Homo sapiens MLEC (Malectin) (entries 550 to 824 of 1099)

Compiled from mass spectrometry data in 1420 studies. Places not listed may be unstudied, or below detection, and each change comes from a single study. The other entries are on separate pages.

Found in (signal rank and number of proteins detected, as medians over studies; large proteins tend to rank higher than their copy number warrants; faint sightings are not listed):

- seminal vesicle	#910 of 1800 (1 study)
- right ventricle myocardium	#1100 of 2600 (1 study)
- TEX cells	#1800 of 6800 (1 study)
- thymus	#1200 of 3100 (1 study)
- dermal microvascular endothelial cells	#1700 of 6700 (2 studies)
- myotubes	#1100 of 2500 (3 studies, 1000 to 1100)
- pancreatic β-like cell spheroids	#1000 of 2400 (1 study)
- MO3.13 cells	#1100 of 2400 (2 studies, 690 to 1400)
- MM6 cells	#1700 of 5900 (1 study)
- kidney endothelial cells	#2000 of 8500 (1 study)
- pancreatic stroma	#960 of 2000 (1 study)
- blood neutrophils	#1300 of 3800 (9 studies, middle half 870 to 1700)
- RD cells (Homo sapiens with Enterovirus A71)	#1100 of 2600 (1 study)
- skin organoid epidermis	#1800 of 7100 (1 study)
- HFF-1 cells	#1500 of 4700 (4 studies, 980 to 1600)
- cortical plate	#1100 of 2600 (1 study)
- SaOS-2 cells	#1800 of 7000 (1 study)
- iPSC-derived myoblasts	#1600 of 5700 (1 study)
- MDA-MB-435 cells	#980 of 2000 (1 study)
- UPMM2 cells	#1200 of 3000 (1 study)
- epithelial cells	#1200 of 2900 (1 study)
- SK-N-BE(2) cells (Homo sapiens with Human alphaherpesvirus 3)	#1600 of 5600 (1 study)
- oral squamous cell carcinoma	#1500 of 4600 (1 study)
- aortic endothelial cells	#1700 of 6100 (2 studies, 1500 to 1900)
- A549 cells (Homo sapiens with Severe acute respiratory syndrome coronavirus 2)	#1400 of 4100 (4 studies, 910 to 2000)
- BT-549 cells	#1800 of 7000 (3 studies, 1400 to 1900)
- appendix	#990 of 2000 (1 study)
- placental villi (Homo sapiens with Zika virus)	#1200 of 3200 (1 study)
- brown adipocytes	#1200 of 3100 (1 study)
- heart	#1300 of 3500 (4 studies, 900 to 1300)
- OCI-AML3 cells	#1500 of 4300 (3 studies, 1300 to 1500)
- ES-2 cells	#1500 of 4800 (1 study)
- PL45 cells	#1100 of 2500 (1 study)
- NCI-H2030 cells	#1700 of 5600 (2 studies, 1600 to 1800)
- ReN-derived astrocytes	#1100 of 2300 (1 study)
- endometrial stromal cells	#790 of 1300 (1 study)
- MOLT-16 cells	#1300 of 3400 (1 study)
- amnion	#1000 of 2100 (1 study)
- intrahepatic cholangiocarcinoma cell lines	#1200 of 2700 (1 study)
- MKN cells	#1100 of 2200 (1 study)
- colon cancer cells	#1800 of 6100 (1 study)
- SK-N-SH cells (Homo sapiens with West Nile virus)	#1300 of 3200 (1 study)
- OKF6/TERT1 cells	#1400 of 4100 (1 study)
- left atrial appendage	#1100 of 2200 (1 study)
- JJN-3 cells	#2100 of 8400 (1 study)
- CD4+CCR6+ T cells	#1600 of 5000 (1 study)
- HepaRG cells	#1100 of 2200 (2 studies)
- MKL-1 cells (Homo sapiens with Merkel cell polyomavirus)	#1400 of 3900 (1 study)
- AMO-1 cells	#1400 of 3900 (2 studies, 1200 to 1700)
- intestine	#1100 of 2400 (2 studies, 830 to 1400)
- LP-1 cells	#2100 of 8100 (1 study)
- skeletal muscle	#1200 of 2800 (10 studies, middle half 1100 to 1400)
- paraganglioma	#1300 of 3500 (1 study)
- brainstem	#1500 of 4000 (1 study)
- SW620 cells	#1900 of 6700 (4 studies, 1800 to 2400)
- cervical squamous cell carcinoma cells	#1800 of 6300 (1 study)
- mesangial cells	#1900 of 6800 (1 study)
- CD8+ T cells	#1200 of 2600 (3 studies, 1200 to 1500)
- KARPAS-45 cells	#1300 of 3400 (1 study)
- 92-1 cells	#1300 of 2900 (1 study)
- embryo	#800 of 1200 (1 study)
- pluripotent stem cell-derived neurons	#1500 of 4100 (1 study)
- HEK293T cells	#1700 of 5500 (42 studies, middle half 1500 to 2100)
- NCI-H292 cells	#1000 of 2000 (1 study)
- N/TERT keratinocytes	#1600 of 4700 (1 study)
- HK-2 cells	#1600 of 4600 (2 studies, 1300 to 1900)
- NCI-H838 cells	#1300 of 3100 (1 study)
- PEER cells	#1400 of 3400 (1 study)
- skin	#1400 of 3600 (8 studies, middle half 1100 to 1800)
- myoblasts	#1200 of 2700 (2 studies, 1100 to 1300)
- BT12 cells	#1100 of 2400 (1 study)
- Caki-1 cells	#1400 of 3400 (1 study)
- BLM cells	#2100 of 7700 (1 study)
- SiHa cells (Homo sapiens with Human papillomavirus type 16)	#1500 of 3900 (1 study)
- trophoblast stem cells	#1700 of 5200 (2 studies, 1500 to 1900)
- lymph node	#1100 of 2000 (1 study)
- SK-N-SH cells	#1400 of 3300 (1 study)
- SK-N-SH cells (Homo sapiens with Japanese encephalitis virus)	#1300 of 3200 (1 study)
- SUIT-2 cells	#1200 of 2500 (1 study)
- ALL-SIL cells	#1400 of 3300 (1 study)
- bone marrow plasma cells	#1700 of 4900 (2 studies, 720 to 2700)
- white matter	#1700 of 5200 (2 studies, 1700 to 1800)
- olfactory bulb	#1400 of 3300 (1 study)
- foreskin fibroblasts	#1300 of 3000 (3 studies, 850 to 1800)
- lung alveoli	#1000 of 1700 (1 study)
- prostate	#1200 of 2500 (3 studies, 290 to 1300)
- mature scar	#910 of 1400 (1 study)
- bile	#1100 of 2000 (2 studies, 920 to 1300)
- OCI-AML2 cells	#1800 of 5200 (2 studies, 1500 to 2000)
- hTERT RPE-1 cells	#2100 of 7100 (3 studies, 1400 to 2500)
- CD34+ hematopoietic stem/progenitor cells	#2000 of 7000 (1 study)
- HPB-ALL cells	#1400 of 3200 (1 study)
- HSB-2 cells	#1400 of 3300 (1 study)
- RPE1 cells	#1500 of 3800 (4 studies, 980 to 1900)
- HGEK-16 gingival keratinocytes (Homo sapiens with Aggregatibacter actinomycetemcomitans)	#1400 of 3300 (1 study)
- coronary artery endothelial cells	#1500 of 3900 (2 studies, 1200 to 1900)
- HEL92.1.7 cells	#1900 of 5800 (1 study)
- monocyte-derived dendritic cells	#1100 of 2100 (1 study)
- SW48 cells	#1400 of 3400 (1 study)
- glioblastoma tumor	#1400 of 3100 (1 study)
- Panc 10.05 cells	#1800 of 5500 (1 study)
- CHME3 cells	#1500 of 3800 (1 study)
- podocytes	#1300 of 2700 (2 studies, 990 to 1600)
- CHLA-266 cells	#1300 of 2700 (1 study)
- mesenchymal stem cells	#1700 of 4800 (4 studies, 380 to 2600)
- blastocyst	#1900 of 5800 (1 study)
- lymph node perfusate	#960 of 1500 (1 study)
- aortic valve	#1500 of 3800 (1 study)
- HGEK-16 gingival keratinocytes (Homo sapiens with Aggregatibacter aphrophilus)	#1400 of 3300 (1 study)
- C-28/I2 cells	#1500 of 3800 (1 study)
- neural stem cell spheroids	#1300 of 2600 (1 study)
- UMRC-2 cells	#1200 of 2400 (1 study)
- Hs 766T cells	#1300 of 2700 (1 study)
- LOUCY cells	#1500 of 3600 (1 study)
- temporal artery	#1600 of 4200 (1 study)
- MM.1S cells	#1900 of 5600 (6 studies, 1000 to 2800)
- cerebral cortex	#1900 of 5500 (4 studies, 1500 to 2300)
- occipital artery	#1600 of 4200 (1 study)
- HBEC3-KT cells	#1700 of 4600 (1 study)
- MNT-1 cells	#1900 of 5800 (2 studies, 1500 to 2300)
- brain	#1700 of 4500 (4 studies, 1500 to 2000)
- P12-ICHIKAWA cells	#1500 of 3300 (1 study)
- lung airway cells	#980 of 1500 (1 study)
- JSQ-3 cells	#1500 of 3300 (1 study)
- HFF-1 cells (Homo sapiens with Monkeypox virus)	#1400 of 3000 (1 study)
- hippocampal graft (Homo sapiens with Mus musculus)	#2200 of 7600 (1 study)
- brainstem organoids	#1400 of 3000 (1 study)
- stratum corneum	#1500 of 3500 (1 study)
- SCaBER cells	#1900 of 5400 (1 study)
- MOLT-4 cells	#1900 of 5600 (2 studies, 1400 to 2400)
- HFFF-TERT fibroblasts (Homo sapiens with human cytomegalovirus)	#2000 of 5800 (1 study)
- naive pluripotent stem cells	#1700 of 4300 (1 study)
- BEAS-2B cells	#1800 of 5100 (2 studies, 1200 to 2500)
- intracellular in epithelial cells (Pseudomonas aeruginosa with Homo sapiens)	#1700 of 4200 (1 study)
- JeKo-1 cells	#1900 of 5500 (1 study)
- meibomian gland carcinoma cells	#1600 of 3800 (1 study)
- Patu-T cells	#1400 of 2800 (1 study)
- SK-N-BE(2) cells	#2100 of 6600 (2 studies, 1500 to 2700)
- HGEK-16 gingival keratinocytes	#1400 of 3100 (1 study)
- urothelial cells	#2300 of 7500 (1 study)
- substantia nigra	#1800 of 5000 (2 studies, 1600 to 2100)
- epidermal keratinocytes	#1500 of 3400 (2 studies, 1200 to 1900)
- H292 cells	#1100 of 1700 (1 study)
- Huh7 xenograft tumor (Homo sapiens with Mus musculus)	#1700 of 4400 (1 study)
- mural thrombus	#1100 of 1700 (1 study)
- CCRF-CEM cells	#1600 of 3600 (1 study)
- RPTEC/TERT1 cells	#1500 of 3300 (2 studies, 1400 to 1600)
- tonsil	#1900 of 5000 (1 study)
- bone marrow stromal stem cells	#1600 of 3700 (1 study)
- WaGa cells (Homo sapiens with Merkel cell polyomavirus)	#1700 of 4200 (1 study)
- MelJuSo cells	#1900 of 5000 (2 studies, 1200 to 2500)
- placenta	#1300 of 2500 (1 study)
- HGEK-16 gingival keratinocytes (Homo sapiens with Aggregatibacter aphrophilus with Aggregatibacter actinomycetemcomitans)	#1500 of 3300 (1 study)
- PeTa cells	#1600 of 3700 (1 study)
- H4 neuroglioma cells	#1600 of 3500 (1 study)
- olfactory neuroepithelial cells	#1400 of 2900 (1 study)
- Ramos cells	#1800 of 4500 (5 studies, 1200 to 2400)
- metastatic tumor	#1200 of 2100 (1 study)
- epidermis	#1300 of 2400 (2 studies, 1200 to 1500)
- cartilage chondrocytes	#1500 of 3100 (1 study)
- decidua	#1200 of 1900 (1 study)
- LM2 cells	#2300 of 7400 (1 study)
- Expi293F cells	#1600 of 3400 (1 study)
- urothelial cells (Homo sapiens with BK polyomavirus)	#2400 of 7500 (1 study)
- bronchial epithelial cells	#1800 of 4600 (2 studies, 1000 to 2600)
- C1R cells	#1300 of 2200 (1 study)
- neutrophils	#1500 of 3100 (4 studies, 810 to 1600)
- SK-HEP-1 cells	#1700 of 3600 (1 study)
- LUHMES cells	#1900 of 4700 (2 studies, 1400 to 2400)
- IMR-32 cells	#1600 of 3200 (1 study)
- adipose-derived stem cells	#1500 of 3100 (1 study)
- H1688 cells	#1300 of 2200 (1 study)
- femoral artery	#1700 of 3600 (1 study)
- HMEC-1 cells	#1600 of 3300 (1 study)
- LN-18 cells	#1300 of 2300 (1 study)
- dermal lymphatic endothelial cells	#1900 of 4600 (1 study)
- NUGC cells	#1300 of 2200 (1 study)
- B-ALL cells	#1200 of 1800 (1 study)
- trigeminal ganglion	#1300 of 2300 (1 study)
- frontal cortex	#1800 of 4100 (3 studies, 1500 to 2000)
- meninges	#1500 of 2800 (2 studies, 1400 to 1600)
- SUP-T1 cells	#1500 of 2700 (2 studies, 1400 to 1500)
- SK-BR-3 cells	#2100 of 5600 (3 studies, 1500 to 2300)
- kidney tubules	#2000 of 5000 (1 study)
- LM3 cells	#2100 of 5300 (1 study)
- melanoma tumor	#1500 of 2700 (1 study)
- SCC-25 cells	#1600 of 3300 (1 study)
- endothelial cells	#1900 of 4300 (1 study)
- 786-O cells	#1300 of 2200 (1 study)
- lung microvascular endothelial cells	#2000 of 4600 (1 study)
- DAOY cells	#2200 of 5900 (2 studies, 1900 to 2600)
- UM-UC-3 cells	#1900 of 4100 (2 studies, 1600 to 2100)
- breast cell lines	#1400 of 2300 (1 study)
- myocardium	#1600 of 2800 (1 study)
- SKM-1 cells	#2300 of 6000 (1 study)
- bone marrow mesenchymal progenitor cells	#1700 of 3500 (1 study)
- colon submucosa/wall	#1600 of 3000 (1 study)
- memory T cells	#2200 of 5500 (1 study)
- cancer cell lines	#2500 of 6900 (2 studies, 1700 to 3200)
- temporal lobe	#1800 of 3800 (1 study)
- luminal progenitor cells	#2300 of 5800 (1 study)
- internal thoracic artery endothelial cells	#1600 of 3000 (1 study)
- BeWo b30 cells	#1900 of 4000 (1 study)
- MD55A3 cells	#2600 of 7700 (1 study)
- ECRF24 cells	#1700 of 3300 (1 study)
- soleus muscle	#2100 of 4700 (2 studies, 1400 to 2800)
- SeAx cells	#1800 of 3500 (1 study)
- premotor cortex	#1800 of 3700 (1 study)
- frontal lobe	#1700 of 3000 (1 study)
- triple-negative breast cancer cells	#1400 of 2300 (1 study)
- RERF-LC-KJ cells	#1700 of 3300 (1 study)
- naive T cells	#2300 of 5400 (1 study)
- H1975 cells	#1700 of 3000 (1 study)
- NLF cells	#1800 of 3600 (1 study)
- cortical neurons	#1400 of 2200 (1 study)
- infrarenal aorta	#1500 of 2300 (1 study)
- NBL-S cells	#1900 of 3900 (1 study)
- lymphoma cell lines	#3000 of 9100 (1 study)
- mitral valve	#1700 of 3000 (1 study)
- occipital cortex	#1900 of 3800 (1 study)
- HEK293T cells (Homo sapiens with Severe acute respiratory syndrome coronavirus 2)	#2300 of 5200 (1 study)
- diffuse intrinsic pontine glioma cells	#1600 of 2600 (1 study)
- HSC-6 cells	#1800 of 3200 (1 study)
- esophageal epithelium	#1600 of 2500 (1 study)
- 143B cells	#2100 of 4500 (1 study)
- tear fluid	#1800 of 3200 (2 studies, 1500 to 2100)
- NCI-H1650 cells	#1800 of 3300 (1 study)
- A1847 cells	#2100 of 4400 (1 study)
- H226 cells	#1800 of 3100 (1 study)
- spleen	#1800 of 3200 (1 study)
- sputum	#1600 of 2600 (1 study)
- SQ20B cells	#1800 of 3200 (1 study)
- bronchial epithelial cells (Homo sapiens with Severe acute respiratory syndrome coronavirus 2)	#2400 of 5400 (1 study)
- parietal cortex	#2000 of 3700 (1 study)
- gingival crevicular fluid (Homo sapiens with microbial community)	#1600 of 2500 (1 study)
- bronchial epithelial cells (Homo sapiens with Severe acute respiratory syndrome-related coronavirus)	#2400 of 5400 (1 study)
- SK-MEL-239 cells	#2300 of 4700 (1 study)
- entorhinal cortex	#2300 of 4800 (1 study)
- synovial membrane	#2800 of 7000 (1 study)
- alveolar type 2 epithelial cells	#1800 of 2600 (1 study)
- hippocampus	#2400 of 4800 (3 studies, 2200 to 3200)
- AC16 cells (Homo sapiens with Severe acute respiratory syndrome coronavirus 2)	#2300 of 4400 (1 study)
- CA1 region of hippocampus	#2600 of 5300 (1 study)
- dental pulp stem cells	#2400 of 4400 (1 study)
- SCC13 cells	#2400 of 4400 (1 study)
- medulla oblongata	#2000 of 2900 (1 study)
- cerebellum	#2300 of 3800 (3 studies, 2100 to 2500)
- perirhinal cortex	#2700 of 4900 (1 study)
- SK-N-SH cells (Homo sapiens with Severe acute respiratory syndrome coronavirus 2)	#2600 of 4600 (1 study)
- motor cortex	#2100 of 3000 (1 study)
- epidermis of skin equivalent	#2300 of 3700 (1 study)
- monocyte-derived mature dendritic cells	#2500 of 3800 (1 study)
- IMR-90 cells	#3600 of 7500 (1 study)
- mature monocyte-derived dendritic cells (Homo sapiens with human herpesvirus 1)	#2500 of 3800 (1 study)
- HK-2 cells (Homo sapiens with Severe acute respiratory syndrome coronavirus 2)	#2900 of 4300 (1 study)
- Flp-In 293 cells	#4000 of 7700 (1 study)
- D283 Med cells	#4900 of 9600 (1 study)

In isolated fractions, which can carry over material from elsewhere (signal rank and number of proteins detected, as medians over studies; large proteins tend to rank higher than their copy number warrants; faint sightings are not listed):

- P493-6 cells, membranes	#18 of 2700 (1 study)
- SHEP21N cells, membranes	#120 of 3200 (1 study)
- metastatic melanoma tissue, extracellular vesicles	#220 of 6000 (1 study)
- HEK293T cells, SEC61b-positive ER membrane vesicles	#140 of 1700 (1 study)
- HEK293T cells, REEP5-positive ER membrane vesicles	#210 of 3700 (1 study)
- liver, microsomes	#230 of 3800 (1 study)
- lung adenocarcinoma cell lines, membranes	#190 of 2200 (1 study)
- CD138+ myeloma plasma cells, cell surface	#76 of 330 (1 study)
- fibroblasts, mitochondria-enriched membranes	#240 of 3100 (1 study)
- PC-3 cells, membranes	#290 of 4600 (1 study)
- SH-SY5Y cells, extracellular neuromelanin-like granules	#190 of 1900 (1 study)
- neuroblastoma xenograft, plasma membrane	#320 of 4300 (1 study)
- induced pluripotent stem cells, mitochondria-enriched membranes	#290 of 3300 (1 study)
- HEK293 cells, exported nanoparticle-condensate complexes	#270 of 2500 (1 study)
- glioblastoma cells, mitochondria-associated membranes	#460 of 7500 (1 study)
- rhabdomyosarcoma cells, membranes	#380 of 4500 (1 study)
- IMR-5 cells, plasma membrane	#390 of 4500 (1 study)
- fetal cortex cerebroids, insoluble extracellular matrix fraction	#300 of 2500 (1 study)